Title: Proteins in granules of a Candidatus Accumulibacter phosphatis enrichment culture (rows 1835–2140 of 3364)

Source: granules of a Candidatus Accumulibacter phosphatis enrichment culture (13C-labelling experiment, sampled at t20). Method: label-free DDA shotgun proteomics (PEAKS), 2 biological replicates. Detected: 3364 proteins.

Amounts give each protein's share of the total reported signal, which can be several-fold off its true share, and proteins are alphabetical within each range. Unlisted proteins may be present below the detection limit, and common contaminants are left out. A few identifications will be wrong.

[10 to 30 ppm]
EANHIALB_00043 (hypothetical protein); EANHIALB_00331 (hypothetical protein); EANHIALB_00377 (Elongation factor 4); EANHIALB_00434 (hypothetical protein); EANHIALB_00462 (hypothetical protein); EANHIALB_00602 (Imidazole glycerol phosphate synthase subunit HisH); EANHIALB_00626 (Iron uptake protein A1); EANHIALB_00739 (Cation/acetate symporter ActP); EANHIALB_00878 (Glucose-6-phosphate isomerase); EANHIALB_01091 (Soluble lytic murein transglycosylase); EANHIALB_01096 (L-threonine dehydratase biosynthetic IlvA); EANHIALB_01109 (hypothetical protein); EANHIALB_01122 (D-alanine--D-alanine ligase); EANHIALB_01188 (Glutamate--tRNA ligase); EANHIALB_01212 (hypothetical protein); EANHIALB_01225 (UDP-N-acetylglucosamine 1-carboxyvinyltransferase); EANHIALB_01235 (Fused isobutyryl-CoA mutase); EANHIALB_01279 (hypothetical protein); EANHIALB_01420 (hypothetical protein); EANHIALB_01440 (Phosphoglycerate kinase); EANHIALB_01460 (Arginine biosynthesis bifunctional protein ArgJ); EANHIALB_01480 (putative thiol:disulfide interchange protein DsbC); EANHIALB_01512 (ATP-dependent zinc metalloprotease FtsH); EANHIALB_01607 (hypothetical protein); EANHIALB_01856 (Propionyl-CoA carboxylase beta chain); EANHIALB_01888 (Cell division coordinator CpoB).
EANHIALB_01927 (hypothetical protein); EANHIALB_01946 (ATP synthase subunit b); EANHIALB_01956 (Cyclic-di-GMP receptor FimW); EANHIALB_01957 (hypothetical protein); EANHIALB_01968 (hypothetical protein); EANHIALB_02005 (hypothetical protein); EANHIALB_02008 (Protein Sxy); EANHIALB_02032 (hypothetical protein); EANHIALB_02059 (N-succinylglutamate 5-semialdehyde dehydrogenase); EANHIALB_02060 (Glycerate dehydrogenase); EANHIALB_02062 (Molybdate-binding protein ModA); EANHIALB_02104 (putative enoyl-CoA hydratase echA8); EANHIALB_02139 (Tartrate dehydrogenase/decarboxylase); EANHIALB_02161 (hypothetical protein); EANHIALB_02193 (Motility protein B); EANHIALB_02387 (hypothetical protein); EANHIALB_02404 (Copper-sensing transcriptional repressor CsoR); EANHIALB_02447 (Aspartate--tRNA(Asp/Asn) ligase); EANHIALB_02570 (23S rRNA (guanosine-2'-O-)-methyltransferase RlmB); EANHIALB_02633 (hypothetical protein); EANHIALB_02634 (Exodeoxyribonuclease III); EANHIALB_02652 (Oxygen-dependent coproporphyrinogen-III oxidase); EANHIALB_02681; EANHIALB_02687 (hypothetical protein); EANHIALB_02769 (Dihydrolipoyl dehydrogenase); EANHIALB_02770 (Dihydrolipoyllysine-residue succinyltransferase component of 2-oxoglutarate dehydrogenase complex).
EANHIALB_02779 (Malate dehydrogenase); EANHIALB_02877 (O-acetyl-L-homoserine sulfhydrylase); EANHIALB_02915 (Pyrimidine/purine nucleoside phosphorylase); EANHIALB_02954 (CDP-6-deoxy-L-threo-D-glycero-4-hexulose-3-dehydrase reductase); EANHIALB_02968 (hypothetical protein); EANHIALB_03083 (hypothetical protein); EANHIALB_03084 (hypothetical protein); EANHIALB_03095 (D-apiose dehydrogenase); EANHIALB_03107 (hypothetical protein); EANHIALB_03196 (NAD-specific glutamate dehydrogenase); EANHIALB_03225 (NADP-dependent malic enzyme); EANHIALB_03433 (Ketol-acid reductoisomerase (NADP(+))); EANHIALB_03445 (Valine--tRNA ligase); EANHIALB_03490 (Biotin carboxyl carrier protein of acetyl-CoA carboxylase); EANHIALB_03537 (hypothetical protein); EANHIALB_03590 (Chromosome partitioning protein ParA); EANHIALB_03593 (ATP synthase subunit a); EANHIALB_03599 (ATP synthase subunit beta 1); EANHIALB_03627 (hypothetical protein); EANHIALB_03645 (hypothetical protein); EANHIALB_03968 (Acetate kinase); EANHIALB_04008 (Succinate-semialdehyde dehydrogenase); EANHIALB_04028 (hypothetical protein); EANHIALB_04032 (Mesaconyl-C(4)-CoA hydratase); EANHIALB_04075 (1 2-epoxyphenylacetyl-CoA isomerase); EANHIALB_04334 (Protein tas).
EANHIALB_04372 (Tungstate-binding protein TupA); EANHIALB_04403 (hypothetical protein); EANHIALB_04545 (Stringent starvation protein A); EANHIALB_04746 (hypothetical protein); EANHIALB_04751 (Succinyl-diaminopimelate desuccinylase); EANHIALB_04758 (2-methoxy-6-polyprenyl-1 4-benzoquinol methylase mitochondrial); EANHIALB_04931 (Phosphoglycerol transferase I); EANHIALB_04942 (Alanine dehydrogenase); EANHIALB_05007 (50S ribosomal protein L6); EANHIALB_05020 (50S ribosomal protein L23); EANHIALB_05026 (30S ribosomal protein S7); EANHIALB_05032 (50S ribosomal protein L1); EANHIALB_05033 (50S ribosomal protein L11); EANHIALB_05068 (hypothetical protein); EANHIALB_05071 (hypothetical protein); EANHIALB_05133 (hypothetical protein); EANHIALB_05398 (hypothetical protein); EANHIALB_05597 (hypothetical protein); EANHIALB_05645 (hypothetical protein); EANHIALB_05824 (Long-chain-fatty-acid--CoA ligase FadD15); EANHIALB_05832 (hypothetical protein); EANHIALB_05834 (hypothetical protein); EANHIALB_05907 (DNA topoisomerase 4 subunit A); EANHIALB_05914 (Phosphoenolpyruvate-protein phosphotransferase); EANHIALB_05939 (Lipoyl synthase); EANHIALB_05942 (2-methylcitrate synthase).
EANHIALB_06165 (hypothetical protein); EANHIALB_06234 (Magnesium transporter MgtE); EANHIALB_06303 (hypothetical protein); EANHIALB_06539 (Septum site-determining protein MinD); EANHIALB_06657 (hypothetical protein); EANHIALB_06670 (Peptidyl-prolyl cis-trans isomerase cyp18); EANHIALB_06815 (ADP-L-glycero-D-manno-heptose-6-epimerase); EANHIALB_06870 (Branched-chain-amino-acid aminotransferase); EANHIALB_06894 (hypothetical protein); EANHIALB_06996 (Isoleucine--tRNA ligase); EANHIALB_07032 (Bis(5'-nucleosyl)-tetraphosphatase symmetrical); EANHIALB_07041 (Cobalt-zinc-cadmium resistance protein CzcC); EANHIALB_07107 (hypothetical protein); EANHIALB_07112 (Leucine--tRNA ligase); EANHIALB_07220 (Ferrochelatase); EANHIALB_07230 (Peptidyl-prolyl cis-trans isomerase B); EANHIALB_07246 (hypothetical protein); EANHIALB_07468 (O-succinylhomoserine sulfhydrylase); EANHIALB_07490 (hypothetical protein); EANHIALB_07642 (dTDP-4-dehydrorhamnose reductase); EANHIALB_07644 (Mannose-1-phosphate guanylyltransferase 1); EANHIALB_07647 (Outer membrane protein TolC); EANHIALB_07707 (Pyrophosphate--fructose 6-phosphate 1-phosphotransferase); EANHIALB_08106 (hypothetical protein); EANHIALB_08229 (Modulator of FtsH protease HflK); EANHIALB_08264 (Chromosome partitioning protein ParA).
EANHIALB_08501 (Pyrimidine/purine nucleoside phosphorylase); EANHIALB_08528 (Tol-Pal system protein TolR); EANHIALB_08851 (Adaptive-response sensory-kinase SasA); EANHIALB_08893 (hypothetical protein); EANHIALB_09052 (hypothetical protein); EANHIALB_09066 (Aspartate ammonia-lyase); EANHIALB_09197 (hypothetical protein); EANHIALB_09311 (hypothetical protein); EANHIALB_09315 (hypothetical protein); EANHIALB_09328 (Inner membrane protein YejM); EANHIALB_09356 (Iron-binding protein IscA); EANHIALB_09364 (2-aminoethylphosphonate--pyruvate transaminase); EANHIALB_09481 (Protein phosphatase PrpC); EANHIALB_09497 (Thiazole synthase); EANHIALB_09514 (hypothetical protein); EANHIALB_09519 (Virulence transcriptional regulatory protein PhoP); EANHIALB_09531 (Proton/glutamate-aspartate symporter); EANHIALB_09729 (50S ribosomal protein L19); EANHIALB_09760 (hypothetical protein); EANHIALB_09779 (3-methyl-2-oxobutanoate hydroxymethyltransferase); EANHIALB_09790 (hypothetical protein); EANHIALB_09857 (Asparagine synthetase [glutamine-hydrolyzing] 1); EANHIALB_09864 (UDP-2 3-diacetamido-2 3-dideoxy-D-glucuronate 2-epimerase); EANHIALB_09865 (hypothetical protein); EANHIALB_09868 (hypothetical protein); EANHIALB_09873 (Urease accessory protein UreE).
EANHIALB_10025 (hypothetical protein); EANHIALB_10333 (hypothetical protein); EANHIALB_10353 (Phosphopantetheine adenylyltransferase); EANHIALB_10363 (Amino-acid acetyltransferase); EANHIALB_104177 (hypothetical protein); EANHIALB_10602 (Riboflavin synthase); EANHIALB_10813 (Disulfide-bond oxidoreductase YghU); EANHIALB_10820 (hypothetical protein); EANHIALB_10831 (hypothetical protein); EANHIALB_10842 (Methyl-accepting chemotaxis protein CtpH); EANHIALB_11076 (Chemotaxis protein CheY); EANHIALB_11085 (Dihydroorotase-like protein); EANHIALB_11193 (50S ribosomal protein L28); EANHIALB_11393 (putative protein YfgD); EANHIALB_11439 (hypothetical protein); EANHIALB_11471 (Glycine--tRNA ligase alpha subunit); EANHIALB_11473 (D-glycero-beta-D-manno-heptose-1 7-bisphosphate 7-phosphatase); EANHIALB_11697 (hypothetical protein); EANHIALB_11714 (hypothetical protein); EANHIALB_11715 (Gamma-glutamyl phosphate reductase); EANHIALB_11922 (Protein/nucleic acid deglycase 2); EANHIALB_11923 (Aconitate hydratase A); EANHIALB_12051 (hypothetical protein); EANHIALB_12183 (Histidinol-phosphate aminotransferase); EANHIALB_12217 (hypothetical protein); EANHIALB_12243 (Aspartate kinase).
EANHIALB_12261 (hypothetical protein); EANHIALB_12266 (2-hydroxy-3-oxopropionate reductase); EANHIALB_12304 (Cytochrome c oxidase subunit 1); EANHIALB_12384 (Single-stranded DNA-binding protein); EANHIALB_12399 (K(+)-insensitive pyrophosphate-energized proton pump); EANHIALB_12418 (Cobalt-zinc-cadmium resistance protein CzcC); EANHIALB_12438 (3-octaprenyl-4-hydroxybenzoate carboxy-lyase); EANHIALB_12953 (General stress protein 16U); EANHIALB_13176 (hypothetical protein); EANHIALB_13716 (Threonine synthase); EANHIALB_13953 (hypothetical protein); EANHIALB_14083 (Cold shock protein CspA); EANHIALB_14238 (Glyceraldehyde-3-phosphate dehydrogenase 3); EANHIALB_14303 (hypothetical protein); EANHIALB_14892 (hypothetical protein); EANHIALB_15101 (Cyclohexadienyl dehydrogenase); EANHIALB_15111 (hypothetical protein); EANHIALB_15375 (Hydroxymethylpyrimidine/phosphomethylpyrimidine kinase); EANHIALB_15385 (hypothetical protein); EANHIALB_15407 (GDP-perosamine synthase); EANHIALB_15416 (hypothetical protein); EANHIALB_15520 (Catalase); EANHIALB_15623 (General stress protein 16U); EANHIALB_15767 (Leu/Ile/Val-binding protein); EANHIALB_15924 (hypothetical protein); EANHIALB_15956 (hypothetical protein).
EANHIALB_16344 (50S ribosomal protein L10); EANHIALB_16607 (Hydrogenase maturation factor HypB); EANHIALB_16637 (L-threonine 3-dehydrogenase); EANHIALB_16957 (hypothetical protein); EANHIALB_17011 (DNA-directed RNA polymerase subunit beta'); EANHIALB_17021 (2-methyl-1 2-propanediol dehydrogenase); EANHIALB_17093 (hypothetical protein); EANHIALB_17177 (Beta-barrel assembly-enhancing protease); EANHIALB_17333 (hypothetical protein); EANHIALB_17418 (Fumarate hydratase class II); EANHIALB_17560 (Ribonuclease HI); EANHIALB_18014 (N5-carboxyaminoimidazole ribonucleotide synthase); EANHIALB_18037 (hypothetical protein); EANHIALB_18048 (D-alanyl-D-alanine carboxypeptidase DacC); EANHIALB_18148 (DNA-binding protein HRm); EANHIALB_18355 (50S ribosomal protein L4); EANHIALB_18357 (50S ribosomal protein L2); EANHIALB_18362 (50S ribosomal protein L29); EANHIALB_18363 (30S ribosomal protein S17); EANHIALB_18460 (Chaperone protein DnaK); EANHIALB_18750 (Response regulator PleD); EANHIALB_18954 (HTH-type transcriptional repressor CarH); EANHIALB_19105 (Nickel and cobalt resistance protein CnrB); EANHIALB_19316 (hypothetical protein); EANHIALB_19414 (Dihydroxy-acid dehydratase); EANHIALB_19648 (hypothetical protein).
EANHIALB_19650 (hypothetical protein); EANHIALB_19652 (hypothetical protein); EANHIALB_19730 (L-threo-3-hydroxyaspartate ammonia-lyase); EANHIALB_20095 (Alpha-keto acid-binding periplasmic protein TakP); EANHIALB_20297 (Regulator of RpoS); EANHIALB_20318 (ATP synthase subunit b); EANHIALB_20748 (Phosphomethylpyrimidine synthase); EANHIALB_20820 (putative enoyl-CoA hydratase echA8); EANHIALB_21399 (hypothetical protein); EANHIALB_21709 (hypothetical protein); EANHIALB_21752 (Outer membrane protein A); EANHIALB_22132 (Indole-3-glycerol phosphate synthase); EANHIALB_22138 (hypothetical protein); EANHIALB_22152 (Ribosomal protein S12 methylthiotransferase RimO); EANHIALB_22202 (hypothetical protein); EANHIALB_22242 (30S ribosomal protein S1); EANHIALB_22399 (Copper-sensing transcriptional repressor CsoR); EANHIALB_23074 (Aldehyde reductase YahK); EANHIALB_23093 (Major outer membrane protein P.IA); EANHIALB_23276 (hypothetical protein); EANHIALB_23580 (Siroheme synthase); EANHIALB_23637 (hypothetical protein); EANHIALB_23641 (hypothetical protein); EANHIALB_24340 (ATP synthase subunit alpha); EANHIALB_24417 (3-(3-hydroxy-phenyl)propionate/3-hydroxycinnamic acid hydroxylase); EANHIALB_25045 (Chaperone protein DnaK).
EANHIALB_25898 (L-methionine gamma-lyase); EANHIALB_27399 (Elongation factor Tu); EANHIALB_27421 (Thiosulfate sulfurtransferase GlpE); EANHIALB_27431 (Fumarate reductase iron-sulfur subunit); EANHIALB_27542 (Protein YciI); EANHIALB_27594 (Superoxide dismutase); EANHIALB_27748 (Pyruvate dehydrogenase E1 component); EANHIALB_28252 (D-beta-D-heptose 7-phosphate kinase); EANHIALB_28546 (hypothetical protein); EANHIALB_28711 (Fructose-bisphosphate aldolase class 2); EANHIALB_28882 (hypothetical protein); EANHIALB_28932 (hypothetical protein); EANHIALB_31361 (Poly(3-hydroxyalkanoate) polymerase subunit PhaC); EANHIALB_32422 (hypothetical protein); EANHIALB_34184 (hypothetical protein); EANHIALB_34185 (hypothetical protein); EANHIALB_34628 (hypothetical protein); EANHIALB_35360 (hypothetical protein); EANHIALB_35536 (NADH-quinone oxidoreductase subunit D); EANHIALB_36096 (Enolase); EANHIALB_36447 ((3S)-malyl-CoA thioesterase); EANHIALB_38101 (TRAP-T-associated universal stress protein TeaD); EANHIALB_38114 (O-acetyl-L-homoserine sulfhydrylase); EANHIALB_39025 (sn-glycerol-3-phosphate-binding periplasmic protein UgpB); EANHIALB_40194 (Protein hcp1); EANHIALB_40842 (NADH-quinone oxidoreductase subunit F).
EANHIALB_41034 (hypothetical protein); EANHIALB_41122 (Trigger factor); EANHIALB_42446 (General stress protein 16U); EANHIALB_47974 (Aconitate isomerase); EANHIALB_48027 (O-succinylhomoserine sulfhydrylase); EANHIALB_48333 (Malyl-CoA/beta-methylmalyl-CoA/citramalyl-CoA lyase); EANHIALB_49049 (Aldehyde reductase YahK); EANHIALB_49186 (Beta-barrel assembly-enhancing protease); EANHIALB_49407 (hypothetical protein); EANHIALB_51852 (Nitrite reductase); EANHIALB_52935 (Cobalt-zinc-cadmium resistance protein CzcC); EANHIALB_54016 (hypothetical protein); EANHIALB_55089 (Acetaldehyde dehydrogenase 2); EANHIALB_59328 (Leucine- isoleucine- valine- threonine- and alanine-binding protein); EANHIALB_62031 (2 3-bisphosphoglycerate-dependent phosphoglycerate mutase); EANHIALB_71473 (Beta-ketothiolase BktB); EANHIALB_80557 (Electron transfer flavoprotein-ubiquinone oxidoreductase); EANHIALB_80803 (hypothetical protein); EANHIALB_90205 (Cation/acetate symporter ActP); EANHIALB_96501 (ATP synthase subunit a).